== bioD, ATP-dependent dethiobiotin synthetase BioD in Pseudomonas putida ==

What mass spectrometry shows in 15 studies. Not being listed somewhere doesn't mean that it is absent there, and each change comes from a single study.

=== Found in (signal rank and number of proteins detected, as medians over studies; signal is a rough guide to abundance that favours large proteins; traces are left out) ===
  cultured cells; rank 710 of 2000 (14 studies, middle half 600 to 940)

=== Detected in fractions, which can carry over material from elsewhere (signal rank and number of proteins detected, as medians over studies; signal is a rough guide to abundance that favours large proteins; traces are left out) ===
  cultured cells, membranes; rank 600 of 2400 (1 study)

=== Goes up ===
  acetate vs glucose as carbon source, in Pseudomonas putida KT2440 wild-type strain cultures: 1.9-fold (n=3)
  48 h vs 8 h in deepwell plates, in Pseudomonas putida KT2440 engineered strain 2595: 1.8-fold (n=3)
  48 h vs 8 h in tubes, in Pseudomonas putida KT2440 engineered strain 2595: 1.9-fold (n=3)
  CRISPRi of PP_0812, PP_0815 vs control strain, in Pseudomonas putida KT2440 isoprenol-producing CRISPRi strains: 2.8-fold (n=3)
  CRISPRi PP_0368+PP_0437 vs control strain, in Pseudomonas putida KT2440 CRISPRi strains engineered for isoprenol production: 1.7-fold (n=3)
  CRISPRi PP_0813+PP_0814+PP_0815 vs control strain, in Pseudomonas putida KT2440 CRISPRi strains engineered for isoprenol production: 1.9-fold (n=3)

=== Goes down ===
  acetate-evolved clone vs parental strain, both grown in 100 mM acetate, in genome-reduced Pseudomonas putida KT2440 SEM1.4 cells grown on acetate minimal medium: 4.7-fold (n=4)